bsp22 (Putative secreted protein OS), Bordetella pertussis

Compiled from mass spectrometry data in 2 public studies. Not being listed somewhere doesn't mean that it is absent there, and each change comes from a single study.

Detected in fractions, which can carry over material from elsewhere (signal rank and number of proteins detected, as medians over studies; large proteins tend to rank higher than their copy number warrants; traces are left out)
cultured cells, culture medium — no. 9 of 710 (1 study)

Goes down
TCA-precipitated culture supernatant of Bordetella pertussis Tohama I grown in Stainer-Scholte medium | JN1 rplN 5'-UTR mutant vs wild type | 73x (n=3)
Bordetella pertussis Tohama I cells grown in Stainer-Scholte medium | 50 mM MgSO4 modulating conditions vs non-modulating conditions, in wild type | 83x (n=5)